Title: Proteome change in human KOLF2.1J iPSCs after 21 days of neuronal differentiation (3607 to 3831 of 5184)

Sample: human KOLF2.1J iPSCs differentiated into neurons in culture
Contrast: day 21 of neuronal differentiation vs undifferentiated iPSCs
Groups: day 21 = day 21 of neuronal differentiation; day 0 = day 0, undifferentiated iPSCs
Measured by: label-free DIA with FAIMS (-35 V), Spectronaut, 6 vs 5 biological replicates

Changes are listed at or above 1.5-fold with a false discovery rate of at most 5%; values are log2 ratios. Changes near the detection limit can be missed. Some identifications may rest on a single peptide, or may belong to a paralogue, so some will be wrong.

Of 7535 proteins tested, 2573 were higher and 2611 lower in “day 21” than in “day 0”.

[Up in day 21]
PLBD1 [+1.2, 6/6 agree, q=7e-09]
CD276 [+1.2, 6/6 agree, q=3e-10]
RRAGA [+1.2, 6/6 agree, q=4e-05]
OBSCN [+1.2, 5/5 agree, q=0.03]
ULK3 [+1.2, 6/6 agree, q=2e-05]
ACVR1 [+1.2, 6/6 agree, q=2e-06]
SELENOT [+1.2, 6/6 agree, q=4e-06]
OGDHL [+1.2, 6/6 agree, q=4e-07]
NAV3 [+1.2, 6/6 agree, q=2e-05]
KIAA1191 [+1.2, 4/4 agree, q=0.01]
MINDY3 [+1.2, 6/6 agree, q=2e-09]
CNTNAP2 [+1.2, 6/6 agree, q=7e-06]
ZDHHC5 [+1.2, 6/6 agree, q=5e-09]
YWHAQ [+1.2, 6/6 agree, q=6e-07]
KLHL24 [+1.2, 6/6 agree, q=0.008]
ITM2B [+1.2, 5/5 agree, q=0.02]
CALM1/CALM2/CALM3 [+1.2, 6/6 agree, q=0.0007]
SARS1 [+1.2, 6/6 agree, q=2e-08]
ERGIC1 [+1.2, 6/6 agree, q=2e-08]
SAMM50 [+1.2, 6/6 agree, q=1e-09]
STAMBPL1 [+1.2, 6/6 agree, q=0.002]
SYNRG [+1.2, 6/6 agree, q=5e-07]
PTGFRN [+1.2, 6/6 agree, q=5e-09]
SKA3 [+1.2, 6/6 agree, q=9e-11]
MTMR1 [+1.2, 6/6 agree, q=7e-10]
ETFA [+1.2, 6/6 agree, q=4e-11]
DOCK7 [+1.2, 6/6 agree, q=4e-11]
ALS2 [+1.2, 6/6 agree, q=2e-08]
RSPRY1 [+1.2, 6/6 agree, q=2e-08]
CENPF [+1.2, 6/6 agree, q=0.002]
CSNK1E [+1.2, 6/6 agree, q=5e-09]
SPHK2 [+1.2, 6/6 agree, q=0.005]
NAGA [+1.2, 6/6 agree, q=5e-10]
TNFRSF10B [+1.2, 6/6 agree, q=3e-06]
PEX16 [+1.2, 6/6 agree, q=0.003]
TES [+1.2, 6/6 agree, q=8e-07]
TMEM59L [+1.2, 6/6 agree, q=5e-05]
EVL [+1.2, 6/6 agree, q=0.007]
MSL1 [+1.2, 6/6 agree, q=0.004]
PLPP6 [+1.2, 6/6 agree, q=2e-08]
CHMP5 [+1.2, 6/6 agree, q=7e-05]
RAB5C [+1.2, 6/6 agree, q=4e-09]
PLEKHA1 [+1.2, 6/6 agree, q=9e-05]
VPS18 [+1.2, 6/6 agree, q=8e-08]
DDX11L8 [+1.2, 3/3 agree, q=1e-05]
BORCS5 [+1.2, 6/6 agree, q=5e-05]
PRIM2 [+1.2, 6/6 agree, q=5e-06]
REEP5 [+1.2, 6/6 agree, q=2e-08]
MICALL1 [+1.2, 6/6 agree, q=4e-10]
ARPC2 [+1.2, 6/6 agree, q=2e-08]
NDUFA11 [+1.2, 6/6 agree, q=7e-07]
VPS53 [+1.2, 6/6 agree, q=0.0003]
SCAI [+1.2, 6/6 agree, q=2e-08]
USP46 [+1.2, 6/6 agree, q=3e-05]
ACSF2 [+1.2, 6/6 agree, q=9e-09]
CAMK2D [+1.2, 6/6 agree, q=4e-07]
SIRT3 [+1.2, 6/6 agree, q=6e-05]
LIN28B [+1.2, 6/6 agree, q=1e-08]
ATP5MJ [+1.2, 6/6 agree, q=0.0003]
PLXDC2 [+1.2, 2/2 agree, q=0.002]
CS [+1.2, 6/6 agree, q=3e-10]
ZNF777 [+1.2, 3/3 agree, q=0.02]
MSI1 [+1.2, 6/6 agree, q=1e-09]
TMEM70 [+1.2, 6/6 agree, q=0.0002]
EXOC3 [+1.2, 6/6 agree, q=3e-08]
LYPLA1 [+1.2, 6/6 agree, q=1e-06]
YWHAZ [+1.2, 6/6 agree, q=1e-09]
IGF1R [+1.2, 6/6 agree, q=2e-07]
DEPDC5 [+1.2, 6/6 agree, q=0.001]
C3orf33 [+1.2, 5/5 agree, q=0.008]
RABEP2 [+1.2, 6/6 agree, q=0.006]
WDR45 [+1.2, 6/6 agree, q=4e-05]
SHARPIN [+1.2, 6/6 agree, q=0.003]
STAM [+1.2, 6/6 agree, q=4e-06]
MAP4K4 [+1.2, 6/6 agree, q=2e-08]
ACSF3 [+1.2, 6/6 agree, q=2e-06]
HSPA1A/HSPA1B [+1.2, 6/6 agree, q=4e-11]
PREB [+1.2, 6/6 agree, q=4e-08]
PYGL [+1.2, 6/6 agree, q=9e-10]
TSC1 [+1.2, 6/6 agree, q=3e-07]
ZNF512 [+1.2, 6/6 agree, q=7e-05]
COMT [+1.2, 6/6 agree, q=2e-09]
PREPL [+1.2, 6/6 agree, q=2e-08]
CSK [+1.2, 6/6 agree, q=7e-09]
ANK3 [+1.2, 6/6 agree, q=9e-10]
ROR2 [+1.2, 6/6 agree, q=0.001]
CNP [+1.2, 6/6 agree, q=3e-10]
VPS16 [+1.2, 6/6 agree, q=1e-08]
TTC19 [+1.2, 5/5 agree, q=0.0006]
SERPINB8 [+1.2, 6/6 agree, q=0.001]
GTDC1 [+1.2, 6/6 agree, q=2e-07]
LSS [+1.2, 6/6 agree, q=9e-12]
GABARAPL2 [+1.2, 6/6 agree, q=4e-05]
OSBPL7 [+1.2, 6/6 agree, q=0.0003]
RTL1 [+1.2, 6/6 agree, q=6e-08]
SUMF1 [+1.2, 6/6 agree, q=0.0002]
MSANTD2 [+1.2, 6/6 agree, q=3e-05]
RTL8C [+1.2, 6/6 agree, q=0.008]
ZNF385A [+1.2, 6/6 agree, q=0.0002]
ACAD8 [+1.2, 6/6 agree, q=3e-10]
FBXW11 [+1.2, 4/5 agree, q=0.03]
OXSR1 [+1.2, 6/6 agree, q=6e-11]
RAB21 [+1.2, 6/6 agree, q=7e-06]
NDUFS2 [+1.2, 6/6 agree, q=1e-09]
HNRNPR [+1.1, 6/6 agree, q=1e-07]
CBR4 [+1.1, 6/6 agree, q=0.0006]
PTRH1 [+1.1, 6/6 agree, q=0.0004]
LGALSL [+1.1, 6/6 agree, q=2e-05]
SLC25A13 [+1.1, 6/6 agree, q=3e-10]
PPM1H [+1.1, 6/6 agree, q=7e-09]
DCAF5 [+1.1, 6/6 agree, q=7e-05]
ZZEF1 [+1.1, 6/6 agree, q=2e-07]
TRAPPC10 [+1.1, 6/6 agree, q=6e-05]

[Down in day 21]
MRPL51 [-1.1, 2/2 agree, q=0.004]
NMD3 [-1.1, 6/6 agree, q=9e-07]
ADSL [-1.1, 6/6 agree, q=0.01]
PRKRIP1 [-1.1, 6/6 agree, q=4e-07]
BTBD10 [-1.1, 3/3 agree, q=8e-05]
ACTR8 [-1.1, 6/6 agree, q=2e-08]
TRMT61A [-1.1, 6/6 agree, q=0.003]
PCDH1 [-1.1, 6/6 agree, q=2e-08]
RPL38 [-1.1, 6/6 agree, q=0.009]
RPL32 [-1.1, 6/6 agree, q=1e-09]
PATL1 [-1.1, 6/6 agree, q=8e-07]
ZNF784 [-1.1, 6/6 agree, q=0.0001]
VSNL1 [-1.1, 6/6 agree, q=7e-06]
C5orf22 [-1.1, 6/6 agree, q=3e-07]
RIC1 [-1.1, 6/6 agree, q=0.002]
NSUN2 [-1.1, 6/6 agree, q=8e-10]
ZBTB48 [-1.1, 4/4 agree, q=0.0003]
RPL3 [-1.1, 6/6 agree, q=2e-09]
MOB1B/MOB1A [-1.1, 6/6 agree, q=3e-05]
CTNNA1 [-1.1, 6/6 agree, q=2e-09]
ZNHIT6 [-1.1, 3/3 agree, q=0.02]
PHF5A [-1.1, 6/6 agree, q=7e-08]
EIF2AK2 [-1.1, 6/6 agree, q=3e-08]
CALU [-1.1, 6/6 agree, q=2e-06]
PIBF1 [-1.1, 4/4 agree, q=0.01]
TRPM7 [-1.1, 6/6 agree, q=0.0009]
OSTC [-1.1, 6/6 agree, q=4e-09]
BTF3 [-1.1, 6/6 agree, q=6e-06]
POU2F1 [-1.1, 6/6 agree, q=1e-07]
TMPO [-1.1, 6/6 agree, q=2e-09]
RPL13A [-1.1, 6/6 agree, q=2e-09]
MAD2L1BP [-1.1, 6/6 agree, q=2e-05]
GADD45GIP1 [-1.1, 6/6 agree, q=8e-08]
OSBPL10 [-1.1, 6/6 agree, q=0.0003]
UBE2H [-1.1, 6/6 agree, q=3e-06]
CAAP1 [-1.1, 6/6 agree, q=4e-06]
PTK7 [-1.1, 6/6 agree, q=7e-07]
PIAS4 [-1.1, 6/6 agree, q=1e-05]
RECQL [-1.1, 6/6 agree, q=3e-05]
ANKRD52 [-1.1, 5/5 agree, q=0.02]
LIPA [-1.1, 6/6 agree, q=8e-06]
MEAF6 [-1.1, 6/6 agree, q=2e-06]
MRM3 [-1.1, 6/6 agree, q=9e-08]
CDV3 [-1.1, 6/6 agree, q=4e-05]
ATXN2L [-1.1, 6/6 agree, q=1e-09]
THUMPD1 [-1.1, 6/6 agree, q=1e-05]
ACAD10 [-1.1, 6/6 agree, q=0.0002]
NIF3L1 [-1.1, 6/6 agree, q=6e-07]
ACACA [-1.1, 6/6 agree, q=2e-10]
ALDH18A1 [-1.1, 6/6 agree, q=9e-11]
DHX40 [-1.1, 6/6 agree, q=5e-07]
EYA3 [-1.1, 6/6 agree, q=2e-06]
PTOV1 [-1.1, 6/6 agree, q=2e-07]
NRDC [-1.1, 6/6 agree, q=7e-08]
PLEKHJ1 [-1.1, 6/6 agree, q=0.005]
MME [-1.1, 3/3 agree, q=6e-05]
ECT2 [-1.1, 2/2 agree, q=5e-05]
NUP214 [-1.1, 6/6 agree, q=2e-08]
TNRC6A [-1.1, 2/2 agree, q=0.03]
CMBL [-1.1, 6/6 agree, q=0.001]
HMGCS1 [-1.1, 6/6 agree, q=3e-10]
KANSL3 [-1.1, 6/6 agree, q=7e-07]
ZNF184 [-1.1, 5/5 agree, q=6e-05]
NUP88 [-1.1, 6/6 agree, q=5e-06]
OSTF1 [-1.1, 3/3 agree, q=0.003]
SUZ12 [-1.1, 6/6 agree, q=7e-07]
ALDH1B1 [-1.1, 6/6 agree, q=0.005]
YEATS2 [-1.1, 6/6 agree, q=2e-07]
CHD4 [-1.1, 6/6 agree, q=2e-08]
RARS2 [-1.1, 6/6 agree, q=0.002]
ZMYM3 [-1.1, 6/6 agree, q=1e-07]
HSDL2 [-1.1, 5/6 agree, q=0.02]
ZBTB40 [-1.1, 6/6 agree, q=0.002]
PNO1 [-1.1, 6/6 agree, q=4e-06]
PSMG2 [-1.1, 6/6 agree, q=0.0003]
RPS6KA1 [-1.1, 6/6 agree, q=3e-10]
DIDO1 [-1.1, 6/6 agree, q=1e-07]
TBC1D23 [-1.1, 6/6 agree, q=4e-06]
QPCTL [-1.1, 6/6 agree, q=4e-05]
ZNF24 [-1.1, 3/3 agree, q=0.008]
HTATSF1 [-1.1, 6/6 agree, q=3e-08]
ERLIN1 [-1.1, 6/6 agree, q=2e-08]
EIF2S3 [-1.1, 6/6 agree, q=1e-10]
ZCCHC14 [-1.1, 3/3 agree, q=0.004]
NAMPT [-1.1, 6/6 agree, q=1e-08]
UBAP1 [-1.1, 6/6 agree, q=0.0002]
PARVA [-1.1, 6/6 agree, q=6e-05]
NUMA1 [-1.1, 6/6 agree, q=2e-09]
PYGO2 [-1.1, 6/6 agree, q=2e-05]
IPO7 [-1.1, 6/6 agree, q=8e-10]
ZMYND8 [-1.1, 6/6 agree, q=2e-09]
UTRN [-1.1, 6/6 agree, q=0.004]
NUP43 [-1.1, 6/6 agree, q=2e-09]
FAM120A [-1.1, 6/6 agree, q=0.02]
PDS5A [-1.1, 6/6 agree, q=2e-08]
SLC33A1 [-1.1, 5/5 agree, q=0.0001]
PWP1 [-1.1, 6/6 agree, q=2e-07]
RPL34 [-1.1, 6/6 agree, q=5e-07]
ERCC2 [-1.1, 6/6 agree, q=1e-08]
RBM17 [-1.1, 6/6 agree, q=9e-08]
PHKG2 [-1.1, 5/5 agree, q=3e-05]
FKBP4 [-1.1, 6/6 agree, q=1e-09]
EIF5A [-1.1, 6/6 agree, q=0.001]
VWDE [-1.0, 6/6 agree, q=2e-05]
GTF2I [-1.0, 6/6 agree, q=1e-10]
PITPNB [-1.0, 6/6 agree, q=3e-07]
CUEDC2 [-1.0, 6/6 agree, q=2e-05]
LRRN1 [-1.0, 6/6 agree, q=7e-07]
PDCL3 [-1.0, 6/6 agree, q=1e-08]
CGNL1 [-1.0, 2/2 agree, q=0.0004]
ILK [-1.0, 6/6 agree, q=3e-05]
ECE1 [-1.0, 6/6 agree, q=0.01]